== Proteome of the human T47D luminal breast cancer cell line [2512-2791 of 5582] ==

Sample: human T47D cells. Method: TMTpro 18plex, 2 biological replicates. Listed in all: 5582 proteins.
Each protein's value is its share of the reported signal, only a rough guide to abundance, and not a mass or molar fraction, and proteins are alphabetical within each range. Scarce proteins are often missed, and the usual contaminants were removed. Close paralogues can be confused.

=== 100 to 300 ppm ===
gene,accession,description
AAGAB,Q6PD74,Alpha- and gamma-adaptin-binding protein p34
ABCA12,Q86UK0,Glucosylceramide transporter ABCA12
ABCB10,Q9NRK6,"ATP-binding cassette sub-family B member 10, mitochondrial"
ACAD10,Q6JQN1,Acyl-CoA dehydrogenase family member 10
ACP2,P11117,Lysosomal acid phosphatase
ACYP1,P07311,Acylphosphatase-1
AFDN,P55196,Afadin
AFG2B,Q9BVQ7,ATPase family gene 2 protein homolog B
AK6,Q9Y3D8,Adenylate kinase isoenzyme 6
AKAP17A,Q02040,A-kinase anchor protein 17A
ALDH1B1,P30837,"Aldehyde dehydrogenase X, mitochondrial"
APAF1,O14727,Apoptotic protease-activating factor 1
ARB2A,Q8WUF8,Cotranscriptional regulator ARB2A
ARHGAP32,A7KAX9,Rho GTPase-activating protein 32
ARHGEF12,Q9NZN5,Rho guanine nucleotide exchange factor 12
ATP2C1,P98194,Calcium-transporting ATPase type 2C member 1
ATP5MF,P56134,"ATP synthase F(0) complex subunit f, mitochondrial"
ATP5PF,P18859,"ATP synthase peripheral stalk subunit F6, mitochondrial"
ATXN2,Q99700,Ataxin-2
AUH,Q13825,"Methylglutaconyl-CoA hydratase, mitochondrial"
BAG3,O95817,BAG family molecular chaperone regulator 3
BCAS2,O75934,Pre-mRNA-splicing factor SPF27
BCAS3,Q9H6U6,BCAS3 microtubule associated cell migration factor
BCKDHB,P21953,"2-oxoisovalerate dehydrogenase subunit beta, mitochondrial"
BCL2L1,Q07817,Bcl-2-like protein 1
BRK1,Q8WUW1,Protein BRICK1
C11orf68,Q9H3H3,UPF0696 protein C11orf68
CALM3,P0DP25,Calmodulin-3
CASP8,Q14790,Caspase-8
CBX1,P83916,Chromobox protein homolog 1
CCDC134,Q9H6E4,Coiled-coil domain-containing protein 134
CDC40,O60508,Pre-mRNA-processing factor 17
CDK12,Q9NYV4,Cyclin-dependent kinase 12
CHMP2A,O43633,Charged multivesicular body protein 2a
CHMP2B,Q9UQN3,Charged multivesicular body protein 2b
CLPTM1L,Q96KA5,Lipid scramblase CLPTM1L
CNPY2,Q9Y2B0,Protein canopy homolog 2
COMMD9,Q9P000,COMM domain-containing protein 9
COMTD1,Q86VU5,Catechol O-methyltransferase domain-containing protein 1
CORO7,P57737,Coronin-7
COX5A,P20674,"Cytochrome c oxidase subunit 5A, mitochondrial"
CPOX,P36551,"Oxygen-dependent coproporphyrinogen-III oxidase, mitochondrial"
CSGALNACT2,Q8N6G5,Chondroitin sulfate N-acetylgalactosaminyltransferase 2
CTU2,Q2VPK5,Cytoplasmic tRNA 2-thiolation protein 2
CUTA,O60888,Protein CutA
CYBC1,Q9BQA9,Cytochrome b-245 chaperone 1
CYP1B1,Q16678,Cytochrome P450 1B1
DDX49,Q9Y6V7,Probable ATP-dependent RNA helicase DDX49
DDX55,Q8NHQ9,ATP-dependent RNA helicase DDX55
DHPS,P49366,Deoxyhypusine synthase
DHX38,Q92620,Pre-mRNA-splicing factor ATP-dependent RNA helicase PRP16
DIPK2A,Q8NDZ4,Divergent protein kinase domain 2A
DIS3L2,Q8IYB7,DIS3-like exonuclease 2
DLG5,Q8TDM6,Disks large homolog 5
DNAAF10,Q96MX6,Dynein axonemal assembly factor 10
DNMBP,Q6XZF7,Dynamin-binding protein
DNTTIP2,Q5QJE6,Deoxynucleotidyltransferase terminal-interacting protein 2
DOCK5,Q9H7D0,Dedicator of cytokinesis protein 5
DPYSL2,Q16555,Dihydropyrimidinase-related protein 2
DYNC1LI2,O43237,Cytoplasmic dynein 1 light intermediate chain 2
ECSIT,Q9BQ95,"Evolutionarily conserved signaling intermediate in Toll pathway, mitochondrial"
EIF1,P41567,Eukaryotic translation initiation factor 1
ELF2,Q15723,ETS-related transcription factor Elf-2
ERG28,Q9UKR5,Ergosterol biosynthetic protein 28 homolog
EXD2,Q9NVH0,Exonuclease 3'-5' domain-containing protein 2
FIS1,Q9Y3D6,Mitochondrial fission 1 protein
FNTA,P49354,Protein farnesyltransferase/geranylgeranyltransferase type-1 subunit alpha
FPGT,O14772,Fucose-1-phosphate guanylyltransferase
FYCO1,Q9BQS8,FYVE and coiled-coil domain-containing protein 1
GM2A,P17900,Ganglioside GM2 activator
GMPPA,Q96IJ6,Mannose-1-phosphate guanylyltransferase regulatory subunit alpha
GPR89B,P0CG08,Golgi pH regulator B
GTF2F1,P35269,General transcription factor IIF subunit 1
GTF2F2,P13984,General transcription factor IIF subunit 2
HDAC2,Q92769,Histone deacetylase 2
HDHD2,Q9H0R4,Haloacid dehalogenase-like hydrolase domain-containing protein 2
HINT1,P49773,Adenosine 5'-monophosphoramidase HINT1
HMGA1,P17096,High mobility group protein HMG-I/HMG-Y
HMGB2,P26583,High mobility group protein B2
HSBP1,O75506,Heat shock factor-binding protein 1
IL18,Q14116,Interleukin-18
ILK,Q13418,Scaffold protein ILK
INCENP,Q9NQS7,Inner centromere protein
INTS9,Q9NV88,Integrator complex subunit 9
IST1,P53990,IST1 homolog
ITPR2,Q14571,"Inositol 1,4,5-trisphosphate-gated calcium channel ITPR2"
ITSN2,Q9NZM3,Intersectin-2
JAGN1,Q8N5M9,Protein jagunal homolog 1
KCTD3,Q9Y597,BTB/POZ domain-containing protein KCTD3
KIF2A,O00139,Kinesin-like protein KIF2A
KPNA3,O00505,Importin subunit alpha-4
LYPLA1,O75608,Acyl-protein thioesterase 1
LZIC,Q8WZA0,Protein LZIC
MAIP1,Q8WWC4,"m-AAA protease-interacting protein 1, mitochondrial"
MAPK1,P28482,Mitogen-activated protein kinase 1
MB21D2,Q8IYB1,Nucleotidyltransferase MB21D2
MED14,O60244,Mediator of RNA polymerase II transcription subunit 14
MGST1,P10620,Microsomal glutathione S-transferase 1
MIPEP,Q99797,Mitochondrial intermediate peptidase
MLKL,Q8NB16,Mixed lineage kinase domain-like protein
MLYCD,O95822,"Malonyl-CoA decarboxylase, mitochondrial"
MORF4L1,Q9UBU8,Mortality factor 4-like protein 1
MPHOSPH10,O00566,U3 small nucleolar ribonucleoprotein protein MPP10
MRPL22,Q9NWU5,Large ribosomal subunit protein uL22m
MRPS33,Q9Y291,Small ribosomal subunit protein mS33
MRPS35,P82673,Small ribosomal subunit protein mS35
MRPS6,P82932,Small ribosomal subunit protein bS6m
MRTFB,Q9ULH7,Myocardin-related transcription factor B
MTCL2,O94964,Microtubule cross-linking factor 2
MTG2,Q9H4K7,Mitochondrial ribosome-associated GTPase 2
MTHFD2,P13995,"Bifunctional methylenetetrahydrofolate dehydrogenase/cyclohydrolase, mitochondrial"
MTM1,Q13496,Myotubularin
MVB12A,Q96EY5,Multivesicular body subunit 12A
MYL12B,O14950,Myosin regulatory light chain 12B
NCBP2,P52298,Nuclear cap-binding protein subunit 2
NCOR2,Q9Y618,Nuclear receptor corepressor 2
NDUFA13,Q9P0J0,NADH dehydrogenase [ubiquinone] 1 alpha subcomplex subunit 13
NDUFB10,O96000,NADH dehydrogenase [ubiquinone] 1 beta subcomplex subunit 10
NIPSNAP3A,Q9UFN0,Protein NipSnap homolog 3A
NLE1,Q9NVX2,Notchless protein homolog 1
NOSIP,Q9Y314,Nitric oxide synthase-interacting protein
NSUN5,Q96P11,28S rRNA (cytosine-C(5))-methyltransferase
OCRL,Q01968,Inositol polyphosphate 5-phosphatase OCRL
OXA1L,Q15070,Mitochondrial inner membrane protein OXA1L
PAK4,O96013,Serine/threonine-protein kinase PAK 4
PANK3,Q9H999,Pantothenate kinase 3
PATJ,Q8NI35,InaD-like protein
PCNT,O95613,Pericentrin
PDLIM5,Q96HC4,PDZ and LIM domain protein 5
PEX14,O75381,Peroxisomal membrane protein PEX14
PHKA2,P46019,"Phosphorylase b kinase regulatory subunit alpha, liver isoform"
PKP4,Q99569,Plakophilin-4
PLBD2,Q8NHP8,Putative phospholipase B-like 2
POGLUT1,Q8NBL1,Protein O-glucosyltransferase 1
POLDIP3,Q9BY77,Polymerase delta-interacting protein 3
POLR1E,Q9GZS1,DNA-directed RNA polymerase I subunit RPA49
POLR1G,O15446,DNA-directed RNA polymerase I subunit RPA34
POLR2G,P62487,DNA-directed RNA polymerase II subunit RPB7
PPIL1,Q9Y3C6,Peptidyl-prolyl cis-trans isomerase-like 1
PPIL4,Q8WUA2,Peptidyl-prolyl cis-trans isomerase-like 4
PPP1R10,Q96QC0,Serine/threonine-protein phosphatase 1 regulatory subunit 10
PPP4R1,Q8TF05,Serine/threonine-protein phosphatase 4 regulatory subunit 1
PPP6C,O00743,Serine/threonine-protein phosphatase 6 catalytic subunit
PPP6R2,O75170,Serine/threonine-protein phosphatase 6 regulatory subunit 2
PRPF38A,Q8NAV1,Pre-mRNA-splicing factor 38A
PRRC2B,Q5JSZ5,Protein PRRC2B
PSMD8,P48556,26S proteasome non-ATPase regulatory subunit 8
PSPH,P78330,Phosphoserine phosphatase
PYCR2,Q96C36,Pyrroline-5-carboxylate reductase 2
PYCR3,Q53H96,Pyrroline-5-carboxylate reductase 3
RAB35,Q15286,Ras-related protein Rab-35
RAB4A,P20338,Ras-related protein Rab-4A
RARS2,Q5T160,"Probable arginine--tRNA ligase, mitochondrial"
RBBP4,Q09028,Histone-binding protein RBBP4
RBBP5,Q15291,Retinoblastoma-binding protein 5
RBM12B,Q8IXT5,RNA-binding protein 12B
RCN2,Q14257,Reticulocalbin-2
RELCH,Q9P260,RAB11-binding protein RELCH
REXO4,Q9GZR2,RNA exonuclease 4
RHPN2,Q8IUC4,Rhophilin-2
RMND1,Q9NWS8,Required for meiotic nuclear division protein 1 homolog
RPF2,Q9H7B2,Ribosome production factor 2 homolog
RPL22,P35268,Large ribosomal subunit protein eL22
RPL37A,P61513,Large ribosomal subunit protein eL43
RRP8,O43159,Ribosomal RNA-processing protein 8
RSRC1,Q96IZ7,Serine/Arginine-related protein 53
S100A16,Q96FQ6,Protein S100-A16
SDHAF2,Q9NX18,"Succinate dehydrogenase assembly factor 2, mitochondrial"
SEC62,Q99442,Translocation protein SEC62
SH3GL1,Q99961,Endophilin-A2
SH3GLB2,Q9NR46,Endophilin-B2
SLC27A4,Q6P1M0,Long-chain fatty acid transport protein 4
SLC7A5,Q01650,Large neutral amino acids transporter small subunit 1
SLX9,Q9NSI2,Ribosome biogenesis protein SLX9 homolog
SNRPA,P09012,U1 small nuclear ribonucleoprotein A
SNU13,P55769,NHP2-like protein 1
SRP19,P09132,Signal recognition particle 19 kDa protein
SRPK1,Q96SB4,SRSF protein kinase 1
SRSF6,Q13247,Serine/arginine-rich splicing factor 6
STAMBP,O95630,STAM-binding protein
STAT6,P42226,Signal transducer and activator of transcription 6
STK11IP,Q8N1F8,Serine/threonine-protein kinase 11-interacting protein
SURF6,O75683,Surfeit locus protein 6
SYNE1,Q8NF91,Nesprin-1
SYNJ2,O15056,Synaptojanin-2
TARS2,Q9BW92,"Threonine--tRNA ligase, mitochondrial"
TDP1,Q9NUW8,Tyrosyl-DNA phosphodiesterase 1
TDRKH,Q9Y2W6,Tudor and KH domain-containing protein
THEM4,Q5T1C6,Acyl-coenzyme A thioesterase THEM4
THYN1,Q9P016,Thymocyte nuclear protein 1
TMED9,Q9BVK6,Transmembrane emp24 domain-containing protein 9
TMEM126A,Q9H061,Transmembrane protein 126A
TMEM201,Q5SNT2,Transmembrane protein 201
TMEM214,Q6NUQ4,Transmembrane protein 214
TMEM43,Q9BTV4,Transmembrane protein 43
TOX4,O94842,TOX high mobility group box family member 4
TRAPPC3,O43617,Trafficking protein particle complex subunit 3
TRIO,O75962,Triple functional domain protein
TRPS1,Q9UHF7,Zinc finger transcription factor Trps1
TRUB1,Q8WWH5,Pseudouridylate synthase TRUB1
TSN,Q15631,Translin
TSTD1,Q8NFU3,Thiosulfate:glutathione sulfurtransferase
TTF2,Q9UNY4,Transcription termination factor 2
TWF1,Q12792,Twinfilin-1
TXNIP,Q9H3M7,Thioredoxin-interacting protein
TYMP,P19971,Thymidine phosphorylase
U2AF1,Q01081,Splicing factor U2AF 35 kDa subunit
UBE2K,P61086,Ubiquitin-conjugating enzyme E2 K
USP19,O94966,Ubiquitin carboxyl-terminal hydrolase 19
USP36,Q9P275,Ubiquitin carboxyl-terminal hydrolase 36
VRK2,Q86Y07,Serine/threonine-protein kinase VRK2
WDR44,Q5JSH3,WD repeat-containing protein 44
WDR45B,Q5MNZ6,WD repeat domain phosphoinositide-interacting protein 3
WDR46,O15213,WD repeat-containing protein 46
WIPF2,Q8TF74,WAS/WASL-interacting protein family member 2
ZNF106,Q9H2Y7,Zinc finger protein 106
ZNF207,O43670,BUB3-interacting and GLEBS motif-containing protein ZNF207
ZNFX1,Q9P2E3,NFX1-type zinc finger-containing protein 1

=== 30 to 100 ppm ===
gene_name,accession,name
AK4,P27144,"Adenylate kinase 4, mitochondrial"
ALG3,Q92685,"Dol-P-Man:Man(5)GlcNAc(2)-PP-Dol alpha-1,3-mannosyltransferase"
ANP32A,P39687,Acidic leucine-rich nuclear phosphoprotein 32 family member A
ANP32E,Q9BTT0,Acidic leucine-rich nuclear phosphoprotein 32 family member E
AP3S1,Q92572,AP-3 complex subunit sigma-1
ATP8B1,O43520,Phospholipid-transporting ATPase IC
AUP1,Q9Y679,Lipid droplet-regulating VLDL assembly factor AUP1
C17orf75,Q9HAS0,Protein Njmu-R1
CD47,Q08722,Leukocyte surface antigen CD47
CISD2,Q8N5K1,CDGSH iron-sulfur domain-containing protein 2
COQ3,Q9NZJ6,"Ubiquinone biosynthesis O-methyltransferase, mitochondrial"
COX7A2,P14406,"Cytochrome c oxidase subunit 7A2, mitochondrial"
CSNK2B,P67870,Casein kinase II subunit beta
EHD2,Q9NZN4,EH domain-containing protein 2
ELP6,Q0PNE2,Elongator complex protein 6
ENAH,Q8N8S7,Protein enabled homolog
EXOC5,O00471,Exocyst complex component 5
FAM120B,Q96EK7,Constitutive coactivator of peroxisome proliferator-activated receptor gamma
G3BP2,Q9UN86,Ras GTPase-activating protein-binding protein 2
GMFB,P60983,Glia maturation factor beta
GTF3C5,Q9Y5Q8,General transcription factor 3C polypeptide 5
H2AZ2,Q71UI9,Histone H2A.V
HIBCH,Q6NVY1,"3-hydroxyisobutyryl-CoA hydrolase, mitochondrial"
IBA57,Q5T440,"Iron-sulfur cluster assembly factor IBA57, mitochondrial"
JPT1,Q9UK76,Jupiter microtubule associated homolog 1
KDM5C,P41229,Lysine-specific demethylase 5C
KPNA1,P52294,Importin subunit alpha-5
MAN2B2,Q9Y2E5,Epididymis-specific alpha-mannosidase
MPDU1,O75352,Mannose-P-dolichol utilization defect 1 protein
MTMR1,Q13613,Phosphatidylinositol-3-phosphate phosphatase MTMR1
NDUFAB1,O14561,"Acyl carrier protein, mitochondrial"
NT5DC1,Q5TFE4,5'-nucleotidase domain-containing protein 1
NXF1,Q9UBU9,Nuclear RNA export factor 1
OTUD6B,Q8N6M0,Deubiquitinase OTUD6B
PEX6,Q13608,Peroxisomal ATPase PEX6
PHF5A,Q7RTV0,PHD finger-like domain-containing protein 5A
PPP1R3D,O95685,Protein phosphatase 1 regulatory subunit 3D
PPP1R9B,Q96SB3,Neurabin-2
PRIM2,P49643,DNA primase large subunit
PRKAA1,Q13131,5'-AMP-activated protein kinase catalytic subunit alpha-1
PRKAB1,Q9Y478,5'-AMP-activated protein kinase subunit beta-1
PSTPIP2,Q9H939,Proline-serine-threonine phosphatase-interacting protein 2
QDPR,P09417,Dihydropteridine reductase
RIC8A,Q9NPQ8,Chaperone Ric-8A
RSU1,Q15404,Ras suppressor protein 1
RTN4,Q9NQC3,Reticulon-4
SIN3B,O75182,Paired amphipathic helix protein Sin3b
SMARCA4,P51532,SWI/SNF-related matrix-associated actin-dependent regulator of chromatin subfamily A member 4
SMC6,Q96SB8,Structural maintenance of chromosomes protein 6
SPCS2,Q15005,Signal peptidase complex subunit 2
TECR,Q9NZ01,Very-long-chain enoyl-CoA reductase
TOM1L2,Q6ZVM7,TOM1-like protein 2
TRAPPC5,Q8IUR0,Trafficking protein particle complex subunit 5
TRPM4,Q8TD43,Transient receptor potential cation channel subfamily M member 4
TUBB3,Q13509,Tubulin beta-3 chain
UBAC2,Q8NBM4,Ubiquitin-associated domain-containing protein 2
UBQLN1,Q9UMX0,Ubiquilin-1
WIPI2,Q9Y4P8,WD repeat domain phosphoinositide-interacting protein 2
YBX2,Q9Y2T7,Y-box-binding protein 2
YES1,P07947,Tyrosine-protein kinase Yes
ZCCHC8,Q6NZY4,Zinc finger CCHC domain-containing protein 8
ZMYND8,Q9ULU4,MYND-type zinc finger-containing chromatin reader ZMYND8